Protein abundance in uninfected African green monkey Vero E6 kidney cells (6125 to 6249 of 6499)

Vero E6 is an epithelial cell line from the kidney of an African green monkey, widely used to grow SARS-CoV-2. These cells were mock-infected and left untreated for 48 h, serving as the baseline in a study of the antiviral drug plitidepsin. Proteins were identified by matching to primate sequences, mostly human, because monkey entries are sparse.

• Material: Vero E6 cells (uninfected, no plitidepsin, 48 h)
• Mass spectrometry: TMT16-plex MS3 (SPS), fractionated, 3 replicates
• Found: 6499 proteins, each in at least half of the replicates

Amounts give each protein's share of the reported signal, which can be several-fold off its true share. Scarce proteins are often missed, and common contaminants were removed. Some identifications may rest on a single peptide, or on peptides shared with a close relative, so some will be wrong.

6125. E3 SUMO-protein ligase RanBP2 (RANBP2) [H2QII6] from Pan troglodytes: 3.3 ppm
6126. Protein phosphatase 1H (PPM1H) [Q9ULR3]: 3.3 ppm
6127. Dermatan-sulfate epimerase (DSE) [Q9UL01]: 3.3 ppm
6128. FUN14 domain-containing protein 2 (FUNDC2) [Q9BWH2]: 3.2 ppm
6129. ORC ubiquitin ligase 1 (OBI1) [Q5W0B1]: 3.2 ppm
6130. Cell growth regulator with EF hand domain protein 1 (CGREF1) [Q99674]: 3.2 ppm
6131. Fanconi anemia group J protein (BRIP1) [Q9BX63]: 3.2 ppm
6132. Centrosomal protein of 76 kDa (CEP76) [Q8TAP6]: 3.2 ppm
6133. Proton-coupled folate transporter (SLC46A1) [Q96NT5]: 3.2 ppm
6134. Intraflagellar transport protein 57 homolog (IFT57) [Q9NWB7]: 3.2 ppm
6135. Copper homeostasis protein cutC homolog (CUTC) [Q9NTM9]: 3.2 ppm
6136. Phospholipid transfer protein C2CD2L (C2CD2L) [O14523]: 3.2 ppm
6137. Ras-related C3 botulinum toxin substrate 3 (RAC3) [P60763]: 3.2 ppm
6138. SHC SH2 domain-binding protein 1 (SHCBP1) [Q8NEM2]: 3.2 ppm
6139. Host cell factor 2 (HCFC2) [Q9Y5Z7]: 3.1 ppm
6140. Pygopus homolog 2 (PYGO2) [Q9BRQ0]: 3.1 ppm
6141. CMP-sialic acid transporter (SLC35A1) [P78382]: 3.1 ppm
6142. Pseudouridylate synthase PUS7L (PUS7L) [Q9H0K6]: 3.1 ppm
6143. 1-phosphatidylinositol 4,5-bisphosphate phosphodiesterase epsilon-1 (PLCE1) [Q9P212]: 3.1 ppm
6144. BTB/POZ domain-containing protein 2 (BTBD2) [Q9BX70]: 3.1 ppm
6145. Coiled-coil domain-containing protein 71 (CCDC71) [Q8IV32]: 3.1 ppm
6146. Polyphosphoinositide phosphatase (FIG4) [Q92562]: 3.1 ppm
6147. Coiled-coil domain-containing protein 174 (CCDC174) [Q6PII3]: 3.1 ppm
6148. Homeobox protein Meis2 (MEIS2) [O14770]: 3.1 ppm
6149. R3H domain-containing protein 2 (R3HDM2) [Q9Y2K5]: 3.1 ppm
6150. Actin-binding LIM protein 2 (ABLIM2) [Q6H8Q1]: 3.1 ppm
6151. BLOC-1-related complex subunit 5 (BORCS5) [Q969J3]: 3.1 ppm
6152. mRNA cap guanine-N(7) methyltransferase (RNMT) [Q4R7K1] from Macaca fascicularis: 3.1 ppm
6153. F-box/LRR-repeat protein 19 (FBXL19) [Q6PCT2]: 3.1 ppm
6154. INO80 complex subunit B (INO80B) [Q9C086]: 3 ppm
6155. Actin filament-associated protein 1-like 1 (AFAP1L1) [Q8TED9]: 3 ppm
6156. Transmembrane anterior posterior transformation protein 1 homolog (TAPT1) [Q6NXT6]: 3 ppm
6157. Mitogen-activated protein kinase kinase kinase 5 (MAP3K5) [Q99683]: 3 ppm
6158. NF-kappa-B inhibitor beta (NFKBIB) [Q15653]: 3 ppm
6159. Galactose-1-phosphate uridylyltransferase (GALT) [P07902]: 3 ppm
6160. N-acetyltransferase ESCO1 (ESCO1) [Q5FWF5]: 3 ppm
6161. Alpha-1,2-mannosyltransferase ALG9 (ALG9) [Q9H6U8]: 3 ppm
6162. Transducin-like enhancer protein 3 (TLE3) [Q04726]: 3 ppm
6163. 1-phosphatidylinositol 4,5-bisphosphate phosphodiesterase beta-1 (PLCB1) [Q9NQ66]: 3 ppm
6164. Protein ILRUN (ILRUN) [Q9H6K1]: 3 ppm
6165. Sodium/myo-inositol cotransporter (SLC5A3) [P53794]: 3 ppm
6166. DDB1- and CUL4-associated factor 12 (DCAF12) [Q5T6F0]: 3 ppm
6167. Palmitoyltransferase ZDHHC8 (ZDHHC8) [Q9ULC8]: 3 ppm
6168. Putative adhesion G protein-coupled receptor F2P (ADGRF2P) [Q8IZF7]: 2.9 ppm
6169. Uridine diphosphate glucose pyrophosphatase NUDT14 (NUDT14) [O95848]: 2.9 ppm
6170. Sterol O-acyltransferase 1 (SOAT1) [O77760] from Chlorocebus sabaeus: 2.9 ppm
6171. Polyubiquitin-B (UBB/UBC) [P0CG65] from Gorilla gorilla: 2.9 ppm
6172. NAD-capped RNA hydrolase NUDT12 (NUDT12) [Q9BQG2]: 2.9 ppm
6173. Zinc finger CCCH domain-containing protein 3 (ZC3H3) [Q8IXZ2]: 2.9 ppm
6174. BTB/POZ domain-containing protein 8 (BTBD8) [Q5XKL5]: 2.9 ppm
6175. Acyl-coenzyme A diphosphatase FITM2 (FITM2) [Q8N6M3]: 2.9 ppm
6176. Cyclin-Q (CCNQ) [Q8N1B3]: 2.9 ppm
6177. tRNA-splicing endonuclease subunit Sen15 (TSEN15) [Q8WW01]: 2.9 ppm
6178. EKC/KEOPS complex subunit GON7 (GON7) [Q9BXV9]: 2.9 ppm
6179. Protein pelota homolog (PELO) [Q9BRX2]: 2.9 ppm
6180. WD repeat domain phosphoinositide-interacting protein 1 (WIPI1) [Q5MNZ9]: 2.9 ppm
6181. Alpha-actinin-2 (ACTN2) [P35609]: 2.9 ppm
6182. Protein jagged-1 (JAG1) [P78504]: 2.9 ppm
6183. Tectonin beta-propeller repeat-containing protein 1 (TECPR1) [Q5R5Y0] from Pongo abelii: 2.9 ppm
6184. Septin-10 (SEPTIN10) [Q9P0V9]: 2.9 ppm
6185. ADP-ribosylation factor-related protein 1 (ARFRP1) [Q13795]: 2.8 ppm
6186. Islet cell autoantigen 1-like protein (ICA1L) [Q8NDH6]: 2.8 ppm
6187. Aflatoxin B1 aldehyde reductase member 4 (AKR7L) [Q8NHP1]: 2.8 ppm
6188. Ras-related protein Rab-39A (RAB39A) [Q14964]: 2.8 ppm
6189. AP-4 complex subunit sigma-1 (AP4S1) [Q9Y587]: 2.8 ppm
6190. Mitochondrial nucleoid-associated protein 1 (MTNAP1) [Q9BSJ5]: 2.8 ppm
6191. E3 ubiquitin-protein ligase RNF169 (RNF169) [Q8NCN4]: 2.8 ppm
6192. Casein kinase I isoform gamma-1 (CSNK1G1) [Q4R9A9]: 2.8 ppm
6193. TNF receptor-associated factor 3 (TRAF3) [Q13114]: 2.8 ppm
6194. Pre-mRNA-splicing factor CWC22 homolog (CWC22) [Q9HCG8]: 2.8 ppm
6195. RNA pseudouridylate synthase domain-containing protein 1 (RPUSD1) [Q9UJJ7]: 2.8 ppm
6196. Transmembrane protein 43 (TMEM43) [Q9BTV4]: 2.8 ppm
6197. Zinc finger protein 358 (ZNF358) [Q9NW07]: 2.8 ppm
6198. CB1 cannabinoid receptor-interacting protein 1 (CNRIP1) [Q96F85]: 2.7 ppm
6199. tRNA-specific adenosine deaminase 1 (ADAT1) [Q9BUB4]: 2.7 ppm
6200. Carbonyl reductase [NADPH] 1 (CBR1) [Q8MI29] from Macaca fascicularis: 2.7 ppm
6201. Anoctamin-8 (ANO8) [Q9HCE9]: 2.7 ppm
6202. Phosphatidylserine synthase 1 (PTDSS1) [P48651]: 2.7 ppm
6203. Inhibitor of growth protein 2 (ING2) [Q9H160]: 2.7 ppm
6204. Calcium/calmodulin-dependent protein kinase type 1D (CAMK1D) [Q8IU85]: 2.7 ppm
6205. TRAF2 and NCK-interacting protein kinase (TNIK) [Q9UKE5]: 2.7 ppm
6206. Major centromere autoantigen B (CENPB) [P07199]: 2.7 ppm
6207. Thioredoxin reductase-like selenoprotein T (SELENOT) [P62341]: 2.7 ppm
6208. Inhibitor of nuclear factor kappa-B kinase subunit epsilon (IKBKE) [Q14164]: 2.7 ppm
6209. Proteasome assembly chaperone 1 (PSMG1) [O95456]: 2.7 ppm
6210. Proprotein convertase subtilisin/kexin type 5 (PCSK5) [Q92824]: 2.7 ppm
6211. E3 ubiquitin-protein ligase RAD18 (RAD18) [Q9NS91]: 2.7 ppm
6212. Kelch-like protein 7 (KLHL7) [Q8IXQ5]: 2.7 ppm
6213. Target of rapamycin complex 2 subunit MAPKAP1 (MAPKAP1) [Q5RDV5]: 2.7 ppm
6214. 1-acylglycerol-3-phosphate O-acyltransferase ABHD5 (ABHD5) [Q5RBI4]: 2.7 ppm
6215. Nuclear protein AMMECR1 (AMMECR1) [Q9Y4X0]: 2.7 ppm
6216. Nuclear receptor coactivator 1 (NCOA1) [Q15788]: 2.7 ppm
6217. Zinc finger and SCAN domain-containing protein 2 (ZSCAN2) [Q7Z7L9]: 2.6 ppm
6218. Neurolysin, mitochondrial (NLN) [Q5R9V6] from Pongo abelii: 2.6 ppm
6219. TSC22 domain family protein 2 (TSC22D2) [O75157]: 2.6 ppm
6220. Serologically defined colon cancer antigen 8 (SDCCAG8) [Q86SQ7]: 2.6 ppm
6221. Tissue alpha-L-fucosidase (FUCA1) [P04066]: 2.6 ppm
6222. Breast cancer type 1 susceptibility protein homolog (BRCA1) [Q6J6I9] from Macaca mulatta: 2.6 ppm
6223. Lysine-specific demethylase 3A (KDM3A) [Q9Y4C1]: 2.6 ppm
6224. Zinc finger CCCH domain-containing protein 6 (ZC3H6) [P61129]: 2.6 ppm
6225. Zinc finger protein 593 (ZNF593) [O00488]: 2.6 ppm
6226. Large subunit GTPase 1 homolog (LSG1) [Q4R8L2] from Macaca fascicularis: 2.6 ppm
6227. Casein kinase I isoform gamma-3 (CSNK1G3) [Q9Y6M4]: 2.6 ppm
6228. Adhesion G protein-coupled receptor A3 (ADGRA3) [Q8IWK6]: 2.6 ppm
6229. Presequence protease, mitochondrial (PITRM1) [Q5RDG3] from Pongo abelii: 2.6 ppm
6230. Histone chaperone ASF1B (ASF1B) [Q9NVP2]: 2.6 ppm
6231. Uracil phosphoribosyltransferase homolog (UPRT) [Q95KB0] from Macaca fascicularis: 2.6 ppm
6232. Transcription factor 12 (TCF12) [Q99081]: 2.6 ppm
6233. Histone acetyltransferase KAT6A (KAT6A) [Q92794]: 2.6 ppm
6234. Krev interaction trapped protein 1 (KRIT1) [O00522]: 2.5 ppm
6235. Microcephalin (MCPH1) [Q5IFK1] from Gorilla gorilla: 2.5 ppm
6236. 45 kDa calcium-binding protein (SDF4) [Q4R585] from Macaca fascicularis: 2.5 ppm
6237. Neugrin (NGRN) [Q5R7E7] from Pongo abelii: 2.5 ppm
6238. Anaphase-promoting complex subunit 10 (ANAPC10) [Q9UM13]: 2.5 ppm
6239. CXXC-type zinc finger protein 5 (CXXC5) [Q5R7N4]: 2.5 ppm
6240. Flap endonuclease GEN homolog 1 (GEN1) [Q17RS7]: 2.5 ppm
6241. ORM1-like protein 1 (ORMDL1) [Q5R8X5]: 2.5 ppm
6242. Transmembrane protein 132A (TMEM132A) [Q24JP5]: 2.5 ppm
6243. Probable inactive tRNA-specific adenosine deaminase-like protein 3 (ADAT3) [Q96EY9]: 2.5 ppm
6244. Transmembrane protein 94 (TMEM94) [Q12767]: 2.5 ppm
6245. Lysosomal alpha-glucosidase (GAA) [Q5R7A9] from Pongo abelii: 2.5 ppm
6246. Centrosomal protein of 104 kDa (CEP104) [O60308]: 2.5 ppm
6247. Little elongation complex subunit 2 (ICE2) [Q659A1]: 2.5 ppm
6248. E3 ubiquitin-protein ligase RNF130 (RNF130) [Q86XS8]: 2.5 ppm
6249. R3H domain-containing protein 1 (R3HDM1) [Q15032]: 2.5 ppm